Gallus gallus HSPD1 – 60 kDa heat shock protein, mitochondrial [Q5ZL72]

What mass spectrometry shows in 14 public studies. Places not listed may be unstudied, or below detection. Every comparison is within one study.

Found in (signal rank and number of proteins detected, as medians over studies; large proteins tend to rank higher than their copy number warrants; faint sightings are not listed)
DT40 cells [#12 of 5100 (2 studies, 11 to 13)]
liver [#18 of 3300 (2 studies, 6 to 29)]
midbrain [#31 of 5800 (1 study)]
DF-1 cells (Gallus gallus with Infectious bursal disease virus) [#23 of 2900 (1 study)]
DF-1 cells [#23 of 2800 (1 study)]
skeletal muscle [#16 of 1000 (1 study)]
embryonic fibroblasts [#60 of 2300 (1 study)]
brain [#100 of 6300 (1 study)]
bursa of Fabricius (Gallus gallus with Reticuloendotheliosis virus) [#290 of 5600 (1 study)]
breast muscle [#170 of 840 (2 studies, 160 to 180)]
upper beak epithelium [#480 of 1500 (1 study)]
egg tooth [#560 of 1400 (1 study)]

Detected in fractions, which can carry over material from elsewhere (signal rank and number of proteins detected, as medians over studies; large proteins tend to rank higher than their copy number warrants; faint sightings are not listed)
pectoralis major muscle, sarcoplasmic reticulum [#120 of 1700 (1 study)]
DT40 cells, chromatin [#260 of 4200 (1 study)]

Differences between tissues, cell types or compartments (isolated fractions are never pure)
migrasomes (trypsin) vs cell body [Gallus gallus embryo cells]: 2.3x higher (n=2)